Bowman-Birk serine protease inhibitors family domain-containing protein (D-II) in Glycine max

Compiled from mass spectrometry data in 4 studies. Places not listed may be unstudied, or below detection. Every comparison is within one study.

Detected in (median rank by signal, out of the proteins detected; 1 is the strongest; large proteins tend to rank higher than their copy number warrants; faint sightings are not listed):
• tempeh (microbial community with Glycine max)  no. 10 of 1100 (1 study)
• miso (microbial community with Glycine max)  no. 15 of 1200 (1 study)
• radicle  no. 460 of 3100 (1 study)
• root  no. 1300 of 5500 (1 study)

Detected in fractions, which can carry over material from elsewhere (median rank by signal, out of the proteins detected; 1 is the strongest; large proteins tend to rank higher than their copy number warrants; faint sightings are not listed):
• seed, protein isolate  no. 36 of 220 (1 study)

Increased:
• radicles of germinating soybean seeds | 50 mM CaCl2 vs water | 9.1-fold (n=3)